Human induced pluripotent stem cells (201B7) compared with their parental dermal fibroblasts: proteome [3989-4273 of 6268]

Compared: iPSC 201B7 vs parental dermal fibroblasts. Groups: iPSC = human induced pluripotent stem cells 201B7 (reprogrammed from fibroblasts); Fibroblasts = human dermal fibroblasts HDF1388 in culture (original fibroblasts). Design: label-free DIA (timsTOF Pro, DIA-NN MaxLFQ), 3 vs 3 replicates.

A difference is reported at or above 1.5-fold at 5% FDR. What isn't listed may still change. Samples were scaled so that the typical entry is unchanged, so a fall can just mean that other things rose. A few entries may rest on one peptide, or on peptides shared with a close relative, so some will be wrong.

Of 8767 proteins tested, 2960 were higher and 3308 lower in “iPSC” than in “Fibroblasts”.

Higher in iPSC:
SF3A2 Splicing factor 3A subunit 2 [Q15428] — 2.5x
PARP9 Protein mono-ADP-ribosyltransferase PARP9 [Q8IXQ6] — 2.4x
HSP90AA4P Putative heat shock protein HSP 90-alpha A4 [Q58FG1] — 2.4x
ZFP64 Zinc finger protein 64 [Q9NTW7] — 2.4x
CENPC Centromere protein C [Q03188] — 2.4x
RPA3 Replication protein A 14 kDa subunit [P35244] — 2.4x
WDR74 WD repeat-containing protein 74 [Q6RFH5] — 2.4x
NUDT11 Diphosphoinositol polyphosphate phosphohydrolase 3-beta [Q96G61] — 2.4x
PMS2 Mismatch repair endonuclease PMS2 [P54278] — 2.4x
TTI2 TELO2-interacting protein 2 [Q6NXR4] — 2.4x
SRFBP1 Serum response factor-binding protein 1 [Q8NEF9] — 2.4x
MPHOSPH6 M-phase phosphoprotein 6 [Q99547] — 2.4x
THOC5 THO complex subunit 5 [Q13769] — 2.4x
METTL21A Protein N-lysine methyltransferase METTL21A [Q8WXB1] — 2.4x
DDX49 Probable ATP-dependent RNA helicase DDX49 [Q9Y6V7] — 2.4x
NDUFB1 NADH dehydrogenase [ubiquinone] 1 beta subcomplex subunit 1 [O75438] — 2.4x
NUP155 Nuclear pore complex protein Nup155 [O75694] — 2.4x
CGGBP1 CGG triplet repeat-binding protein 1 [Q9UFW8] — 2.4x
YTHDF2 YTH domain-containing family protein 2 [Q9Y5A9] — 2.4x
HAX1 HCLS1-associated protein X-1 [O00165] — 2.4x
MED14 Mediator of RNA polymerase II transcription subunit 14 [O60244] — 2.4x
STX3 Syntaxin-3 [Q13277] — 2.4x
RRS1 Ribosome biogenesis regulatory protein homolog [Q15050] — 2.4x
LYPLA1 Acyl-protein thioesterase 1 [O75608] — 2.4x
CLNS1A Methylosome subunit pICln [P54105] — 2.4x
KLHL12 Kelch-like protein 12 [Q53G59] — 2.4x
TES Testin [Q9UGI8] — 2.4x
BLZF1 Golgin-45 [Q9H2G9] — 2.4x
ILF3 Interleukin enhancer-binding factor 3 [Q12906] — 2.4x
HERC2 E3 ubiquitin-protein ligase HERC2 [O95714] — 2.4x
LXN Latexin [Q9BS40] — 2.4x
DDX59 Probable ATP-dependent RNA helicase DDX59 [Q5T1V6] — 2.4x
PRPF38A Pre-mRNA-splicing factor 38A [Q8NAV1] — 2.4x
CAB39L Calcium-binding protein 39-like [Q9H9S4] — 2.4x
TBL3 Transducin beta-like protein 3 [Q12788] — 2.4x
RYBP RING1 and YY1-binding protein [Q8N488] — 2.4x
SF3B1 Splicing factor 3B subunit 1 [O75533] — 2.4x
MAT2A S-adenosylmethionine synthase isoform type-2 [P31153] — 2.4x
MAP1S Microtubule-associated protein 1S [Q66K74] — 2.4x
ANKRD10 Ankyrin repeat domain-containing protein 10 [Q9NXR5] — 2.4x
MRPS6 Small ribosomal subunit protein bS6m [P82932] — 2.4x
ASF1A Histone chaperone ASF1A [Q9Y294] — 2.4x
PIAS2 E3 SUMO-protein ligase PIAS2 [O75928] — 2.4x
POGK Pogo transposable element with KRAB domain [Q9P215] — 2.4x
MEAF6 Chromatin modification-related protein MEAF6 [Q9HAF1] — 2.4x
GGCT Gamma-glutamylcyclotransferase [O75223] — 2.4x
TRMT13 tRNA:m(4)X modification enzyme TRM13 homolog [Q9NUP7] — 2.4x
MMTAG2 Multiple myeloma tumor-associated protein 2 [Q9BU76] — 2.4x
IFT74 Intraflagellar transport protein 74 homolog [Q96LB3] — 2.4x
ZNF207 BUB3-interacting and GLEBS motif-containing protein ZNF207 [O43670] — 2.4x
ING3 Inhibitor of growth protein 3 [Q9NXR8] — 2.4x
BAG4 BAG family molecular chaperone regulator 4 [O95429] — 2.4x
DDX19B ATP-dependent RNA helicase DDX19B [Q9UMR2] — 2.4x
NIP7 60S ribosome subunit biogenesis protein NIP7 homolog [Q9Y221] — 2.4x
PPIL1 Peptidyl-prolyl cis-trans isomerase-like 1 [Q9Y3C6] — 2.4x
TRA2B Transformer-2 protein homolog beta [P62995] — 2.4x
PM20D2 Xaa-Arg dipeptidase [Q8IYS1] — 2.4x
MED24 Mediator of RNA polymerase II transcription subunit 24 [O75448] — 2.4x
LSG1 Large subunit GTPase 1 homolog [Q9H089] — 2.4x
AFDN Afadin [P55196] — 2.4x
PNKP Bifunctional polynucleotide phosphatase/kinase [Q96T60] — 2.4x
KDM4B Lysine-specific demethylase 4B [O94953] — 2.4x
CHCHD4 Mitochondrial intermembrane space import and assembly protein 40 [Q8N4Q1] — 2.4x
ENY2 Transcription and mRNA export factor ENY2 [Q9NPA8] — 2.4x
POLR2D DNA-directed RNA polymerase II subunit RPB4 [O15514] — 2.4x
ELOA Elongin-A [Q14241] — 2.4x
CBLL1 E3 ubiquitin-protein ligase Hakai [Q75N03] — 2.4x
GDPD1 Lysophospholipase D GDPD1 [Q8N9F7] — 2.4x
MAP4K3 Mitogen-activated protein kinase kinase kinase kinase 3 [Q8IVH8] — 2.4x
CHTOP Chromatin target of PRMT1 protein [Q9Y3Y2] — 2.4x
AHCY Adenosylhomocysteinase [P23526] — 2.4x
CMA1 Chymase [P23946] — 2.4x
SCLY Selenocysteine lyase [Q96I15] — 2.4x
QRICH1 Transcriptional regulator QRICH1 [Q2TAL8] — 2.4x
DPH5 Diphthine methyl ester synthase [Q9H2P9] — 2.4x
DMAC2L ATP synthase subunit s, mitochondrial [Q99766] — 2.4x
DCAF1 DDB1- and CUL4-associated factor 1 [Q9Y4B6] — 2.4x
MTMR12 Myotubularin-related protein 12 [Q9C0I1] — 2.4x
CARHSP1 Calcium-regulated heat-stable protein 1 [Q9Y2V2] — 2.4x
TBC1D22B TBC1 domain family member 22B [Q9NU19] — 2.4x
DR1 Protein Dr1 [Q01658] — 2.4x
RBM17 Splicing factor 45 [Q96I25] — 2.4x
LRIG2 Leucine-rich repeats and immunoglobulin-like domains protein 2 [O94898] — 2.3x
PCNA Proliferating cell nuclear antigen [P12004] — 2.3x
SPIN1 Spindlin-1 [Q9Y657] — 2.3x
TAF2 Transcription initiation factor TFIID subunit 2 [Q6P1X5] — 2.3x
CHD1L Chromodomain-helicase-DNA-binding protein 1-like [Q86WJ1] — 2.3x
SCAF1 Splicing factor, arginine/serine-rich 19 [Q9H7N4] — 2.3x
SNRNP35 U11/U12 small nuclear ribonucleoprotein 35 kDa protein [Q16560] — 2.3x
WDR54 WD repeat-containing protein 54 [Q9H977] — 2.3x
OC90 Otoconin-90 [Q02509] — 2.3x
GTPBP1 GTP-binding protein 1 [O00178] — 2.3x
PUS1 Pseudouridylate synthase 1 homolog [Q9Y606] — 2.3x
GFER FAD-linked sulfhydryl oxidase ALR [P55789] — 2.3x
CRIPT Cysteine-rich PDZ-binding protein [Q9P021] — 2.3x
TMEM131 Transmembrane protein 131 [Q92545] — 2.3x
PCCA Propionyl-CoA carboxylase alpha chain, mitochondrial [P05165] — 2.3x
CCAR2 Cell cycle and apoptosis regulator protein 2 [Q8N163] — 2.3x
BUB3 Mitotic checkpoint protein BUB3 [O43684] — 2.3x
WDR70 WD repeat-containing protein 70 [Q9NW82] — 2.3x
SMG7 Nonsense-mediated mRNA decay factor SMG7 [Q92540] — 2.3x
PSMG2 Proteasome assembly chaperone 2 [Q969U7] — 2.3x
MAD2L1BP MAD2L1-binding protein [Q15013] — 2.3x
CDC34 Ubiquitin-conjugating enzyme E2 R1 [P49427] — 2.3x
NOP56 Nucleolar protein 56 [O00567] — 2.3x
KHDRBS1 KH domain-containing, RNA-binding, signal transduction-associated protein 1 [Q07666] — 2.3x
DHX8 ATP-dependent RNA helicase DHX8 [Q14562] — 2.3x
ZSCAN18 Zinc finger and SCAN domain-containing protein 18 [Q8TBC5] — 2.3x
XPO4 Exportin-4 [Q9C0E2] — 2.3x
UBAC1 Ubiquitin-associated domain-containing protein 1 [Q9BSL1] — 2.3x
RSRC2 Arginine/serine-rich coiled-coil protein 2 [Q7L4I2] — 2.3x
PRCC Proline-rich protein PRCC [Q92733] — 2.3x
WFIKKN2 WAP, Kazal, immunoglobulin, Kunitz and NTR domain-containing protein 2 [Q8TEU8] — 2.3x
EDRF1 Erythroid differentiation-related factor 1 [Q3B7T1] — 2.3x
ZFP82 Zinc finger protein 82 homolog [Q8N141] — 2.3x
DYRK1A Dual specificity tyrosine-phosphorylation-regulated kinase 1A [Q13627] — 2.3x
UBR7 Putative E3 ubiquitin-protein ligase UBR7 [Q8N806] — 2.3x
RB1 Retinoblastoma-associated protein [P06400] — 2.3x
DHX36 ATP-dependent DNA/RNA helicase DHX36 [Q9H2U1] — 2.3x
CAMKMT Calmodulin-lysine N-methyltransferase [Q7Z624] — 2.3x
INTS6 Integrator complex subunit 6 [Q9UL03] — 2.3x
NOP9 Nucleolar protein 9 [Q86U38] — 2.3x
ZNF414 Zinc finger protein 414 [Q96IQ9] — 2.3x
XRCC5 X-ray repair cross-complementing protein 5 [P13010] — 2.3x
HSDL1 Inactive hydroxysteroid dehydrogenase-like protein 1 [Q3SXM5] — 2.3x
TRIM26 Tripartite motif-containing protein 26 [Q12899] — 2.3x
PRMT1 Protein arginine N-methyltransferase 1 [Q99873] — 2.3x
TFB2M Dimethyladenosine transferase 2, mitochondrial [Q9H5Q4] — 2.3x
SRRM2 Serine/arginine repetitive matrix protein 2 [Q9UQ35] — 2.3x
THYN1 Thymocyte nuclear protein 1 [Q9P016] — 2.3x
NELFCD Negative elongation factor C/D [Q8IXH7] — 2.3x
TARBP1 tRNA (guanosine(18)-2'-O)-methyltransferase TARBP1 [Q13395] — 2.3x
MED23 Mediator of RNA polymerase II transcription subunit 23 [Q9ULK4] — 2.3x
ADO 2-aminoethanethiol dioxygenase [Q96SZ5] — 2.3x
NOB1 RNA-binding protein NOB1 [Q9ULX3] — 2.3x
SHMT1 Serine hydroxymethyltransferase, cytosolic [P34896] — 2.3x
AATF Protein AATF [Q9NY61] — 2.3x
GBA2 Non-lysosomal glucosylceramidase [Q9HCG7] — 2.3x
TRIT1 tRNA dimethylallyltransferase [Q9H3H1] — 2.3x
SCAF11 Protein SCAF11 [Q99590] — 2.3x
HK2 Hexokinase-2 [P52789] — 2.3x
ABRAXAS1 BRCA1-A complex subunit Abraxas 1 [Q6UWZ7] — 2.3x

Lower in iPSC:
KCNK6 Potassium channel subfamily K member 6 [Q9Y257] — 2.8x
MBP Myelin basic protein [P02686] — 2.8x
SLC38A10 Solute carrier family 38 member 10 [Q9HBR0] — 2.8x
SLK STE20-like serine/threonine-protein kinase [Q9H2G2] — 2.8x
BECN1 Beclin-1 [Q14457] — 2.8x
SNX7 Sorting nexin-7 [Q9UNH6] — 2.8x
MAPK1 Mitogen-activated protein kinase 1 [P28482] — 2.8x
BPGM Bisphosphoglycerate mutase [P07738] — 2.8x
GALNT6 Polypeptide N-acetylgalactosaminyltransferase 6 [Q8NCL4] — 2.8x
ANO10 Anoctamin-10 [Q9NW15] — 2.7x
PGRMC2 Membrane-associated progesterone receptor component 2 [O15173] — 2.7x
ACTN4 Alpha-actinin-4 [O43707] — 2.7x
CD9 CD9 antigen [P21926] — 2.7x
WDR45B WD repeat domain phosphoinositide-interacting protein 3 [Q5MNZ6] — 2.7x
GPX3 Glutathione peroxidase 3 [P22352] — 2.7x
UGGT2 UDP-glucose:glycoprotein glucosyltransferase 2 [Q9NYU1] — 2.7x
BLOC1S5 Biogenesis of lysosome-related organelles complex 1 subunit 5 [Q8TDH9] — 2.7x
TP53I11 Tumor protein p53-inducible protein 11 [O14683] — 2.7x
FAM177A1 Protein FAM177A1 [Q8N128] — 2.7x
SAYSD1 SAYSvFN domain-containing protein 1 [Q9NPB0] — 2.7x
C1orf198 Uncharacterized protein C1orf198 [Q9H425] — 2.7x
LATS2 Serine/threonine-protein kinase LATS2 [Q9NRM7] — 2.7x
MICAL1 [F-actin]-monooxygenase MICAL1 [Q8TDZ2] — 2.7x
DNAJC5 DnaJ homolog subfamily C member 5 [Q9H3Z4] — 2.7x
ACTR3 Actin-related protein 3 [P61158] — 2.7x
UVRAG UV radiation resistance-associated gene protein [Q9P2Y5] — 2.7x
SERPINB7 Serpin B7 [O75635] — 2.7x
RABGGTA Geranylgeranyl transferase type-2 subunit alpha [Q92696] — 2.7x
IL17RA Interleukin-17 receptor A [Q96F46] — 2.7x
ZNF607 Zinc finger protein 607 [Q96SK3] — 2.7x
ABHD5 1-acylglycerol-3-phosphate O-acyltransferase ABHD5 [Q8WTS1] — 2.7x
SPRYD7 SPRY domain-containing protein 7 [Q5W111] — 2.7x
PTPRG Receptor-type tyrosine-protein phosphatase gamma [P23470] — 2.7x
SOS1 Son of sevenless homolog 1 [Q07889] — 2.7x
ZMYND8 MYND-type zinc finger-containing chromatin reader ZMYND8 [Q9ULU4] — 2.7x
DMD Dystrophin [P11532] — 2.7x
GMFB Glia maturation factor beta [P60983] — 2.7x
HGS Hepatocyte growth factor-regulated tyrosine kinase substrate [O14964] — 2.7x
DES Desmin [P17661] — 2.7x
NDUFAF5 Arginine-hydroxylase NDUFAF5, mitochondrial [Q5TEU4] — 2.7x
ZNF593 Zinc finger protein 593 [O00488] — 2.7x
SLC15A3 Solute carrier family 15 member 3 [Q8IY34] — 2.7x
RETREG3 Reticulophagy regulator 3 [Q86VR2] — 2.7x
FUT8 Alpha-(1,6)-fucosyltransferase [Q9BYC5] — 2.7x
ANXA7 Annexin A7 [P20073] — 2.7x
COPE Coatomer subunit epsilon [O14579] — 2.7x
CTDNEP1 CTD nuclear envelope phosphatase 1 [O95476] — 2.7x
SAR1B Small COPII coat GTPase SAR1B [Q9Y6B6] — 2.7x
NECAP2 Adaptin ear-binding coat-associated protein 2 [Q9NVZ3] — 2.7x
DCTD Deoxycytidylate deaminase [P32321] — 2.7x
CRADD Death domain-containing protein CRADD [P78560] — 2.7x
ARSD Arylsulfatase D [P51689] — 2.7x
RPL36AL Ribosomal protein eL42-like [Q969Q0] — 2.7x
AHCYL1 S-adenosylhomocysteine hydrolase-like protein 1 [O43865] — 2.7x
QPCT Glutaminyl-peptide cyclotransferase [Q16769] — 2.7x
LEMD2 LEM domain-containing protein 2 [Q8NC56] — 2.7x
TIGAR Fructose-2,6-bisphosphatase TIGAR [Q9NQ88] — 2.7x
SP110 Sp110 nuclear body protein [Q9HB58] — 2.7x
AMDHD2 N-acetylglucosamine-6-phosphate deacetylase [Q9Y303] — 2.7x
PSEN2 Presenilin-2 [P49810] — 2.7x
CDC42 Cell division control protein 42 homolog [P60953] — 2.7x
TMEM104 Transmembrane protein 104 [Q8NE00] — 2.7x
KCTD2 BTB/POZ domain-containing protein KCTD2 [Q14681] — 2.7x
DDAH2 Putative hydrolase DDAH2 [O95865] — 2.7x
DNAJC1 DnaJ homolog subfamily C member 1 [Q96KC8] — 2.7x
G6PD Glucose-6-phosphate 1-dehydrogenase [P11413] — 2.7x
CAP2 Adenylyl cyclase-associated protein 2 [P40123] — 2.7x
BTN2A1 Butyrophilin subfamily 2 member A1 [Q7KYR7] — 2.7x
TMEM123 Porimin [Q8N131] — 2.7x
PPP1R7 Protein phosphatase 1 regulatory subunit 7 [Q15435] — 2.7x
DERL1 Derlin-1 [Q9BUN8] — 2.7x
KANSL2 KAT8 regulatory NSL complex subunit 2 [Q9H9L4] — 2.7x
CCDC33 Coiled-coil domain-containing protein 33 [Q8N5R6] — 2.6x
TUBB4B Tubulin beta-4B chain [P68371] — 2.6x
GALNS N-acetylgalactosamine-6-sulfatase [P34059] — 2.6x
GABARAP Gamma-aminobutyric acid receptor-associated protein [O95166] — 2.6x
GPX7 Glutathione peroxidase 7 [Q96SL4] — 2.6x
ASB1 Ankyrin repeat and SOCS box protein 1 [Q9Y576] — 2.6x
KIF13B Kinesin-like protein KIF13B [Q9NQT8] — 2.6x
RAB14 Ras-related protein Rab-14 [P61106] — 2.6x
HPS6 BLOC-2 complex member HPS6 [Q86YV9] — 2.6x
ATP2B4 Plasma membrane calcium-transporting ATPase 4 [P23634] — 2.6x
LFNG Beta-1,3-N-acetylglucosaminyltransferase lunatic fringe [Q8NES3] — 2.6x
GOPC Golgi-associated PDZ and coiled-coil motif-containing protein [Q9HD26] — 2.6x
PLA2G15 Lysosomal phospholipase A and acyltransferase [Q8NCC3] — 2.6x
RMDN3 Regulator of microtubule dynamics protein 3 [Q96TC7] — 2.6x
LAMTOR1 Ragulator complex protein LAMTOR1 [Q6IAA8] — 2.6x
PLEKHF1 Pleckstrin homology domain-containing family F member 1 [Q96S99] — 2.6x
SNAPIN SNARE-associated protein Snapin [O95295] — 2.6x
WDR19 WD repeat-containing protein 19 [Q8NEZ3] — 2.6x
SFT2D2 Vesicle transport protein SFT2B [O95562] — 2.6x
SLC41A3 Solute carrier family 41 member 3 [Q96GZ6] — 2.6x
NEK1 Serine/threonine-protein kinase Nek1 [Q96PY6] — 2.6x
TJAP1 Tight junction-associated protein 1 [Q5JTD0] — 2.6x
SIPA1L2 Signal-induced proliferation-associated 1-like protein 2 [Q9P2F8] — 2.6x
DNASE2 Deoxyribonuclease-2-alpha [O00115] — 2.6x
KRAS GTPase KRas [P01116] — 2.6x
NFIL3 Nuclear factor interleukin-3-regulated protein [Q16649] — 2.6x
SLC27A4 Long-chain fatty acid transport protein 4 [Q6P1M0] — 2.6x
DCBLD1 Discoidin, CUB and LCCL domain-containing protein 1 [Q8N8Z6] — 2.6x
AKAP11 A-kinase anchor protein 11 [Q9UKA4] — 2.6x
SELENBP1 Methanethiol oxidase [Q13228] — 2.6x
TMEM222 Transmembrane protein 222 [Q9H0R3] — 2.6x
RABGAP1L Rab GTPase-activating protein 1-like [Q5R372] — 2.6x
NUCB1 Nucleobindin-1 [Q02818] — 2.6x
CEP250 Centrosome-associated protein CEP250 [Q9BV73] — 2.6x
HDAC7 Histone deacetylase 7 [Q8WUI4] — 2.6x
KCTD9 BTB/POZ domain-containing protein KCTD9 [Q7L273] — 2.6x
MEMO1 Protein MEMO1 [Q9Y316] — 2.6x
GOLIM4 Golgi integral membrane protein 4 [O00461] — 2.6x
FHL1 Four and a half LIM domains protein 1 [Q13642] — 2.6x
SCAMP4 Secretory carrier-associated membrane protein 4 [Q969E2] — 2.6x
TM7SF3 Transmembrane 7 superfamily member 3 [Q9NS93] — 2.6x
DCTN2 Dynactin subunit 2 [Q13561] — 2.6x
MMACHC Cyanocobalamin reductase / alkylcobalamin dealkylase [Q9Y4U1] — 2.6x
TSPAN2 Tetraspanin-2 [O60636] — 2.6x
GAMT Guanidinoacetate N-methyltransferase [Q14353] — 2.6x
SPTAN1 Spectrin alpha chain, non-erythrocytic 1 [Q13813] — 2.6x
KNDC1 Kinase non-catalytic C-lobe domain-containing protein 1 [Q76NI1] — 2.6x
VTI1A Vesicle transport through interaction with t-SNAREs homolog 1A [Q96AJ9] — 2.6x
PNPLA6 Patatin-like phospholipase domain-containing protein 6 [Q8IY17] — 2.6x
MLKL Mixed lineage kinase domain-like protein [Q8NB16] — 2.6x
ARF4 ADP-ribosylation factor 4 [P18085] — 2.6x
JPT1 Jupiter microtubule associated homolog 1 [Q9UK76] — 2.6x
BAZ1A Bromodomain adjacent to zinc finger domain protein 1A [Q9NRL2] — 2.6x
SLC33A1 Acetyl-coenzyme A transporter 1 [O00400] — 2.6x
RASA3 Ras GTPase-activating protein 3 [Q14644] — 2.6x
PLS3 Plastin-3 [P13797] — 2.6x
SLC5A3 Sodium/myo-inositol cotransporter [P53794] — 2.6x
LCLAT1 Lysocardiolipin acyltransferase 1 [Q6UWP7] — 2.6x
GALNT10 Polypeptide N-acetylgalactosaminyltransferase 10 [Q86SR1] — 2.6x
UBQLN4 Ubiquilin-4 [Q9NRR5] — 2.5x
GRB7 Growth factor receptor-bound protein 7 [Q14451] — 2.5x
SBF1 Myotubularin-related protein 5 [O95248] — 2.5x
DCTN3 Dynactin subunit 3 [O75935] — 2.5x
INO80B INO80 complex subunit B [Q9C086] — 2.5x
ARB2A Cotranscriptional regulator ARB2A [Q8WUF8] — 2.5x
RABIF Guanine nucleotide exchange factor MSS4 [P47224] — 2.5x
RAB35 Ras-related protein Rab-35 [Q15286] — 2.5x
PPFIBP2 Liprin-beta-2 [Q8ND30] — 2.5x
LSAMP Limbic system-associated membrane protein [Q13449] — 2.5x
SLC7A6 Y+L amino acid transporter 2 [Q92536] — 2.5x
CORO1B Coronin-1B [Q9BR76] — 2.5x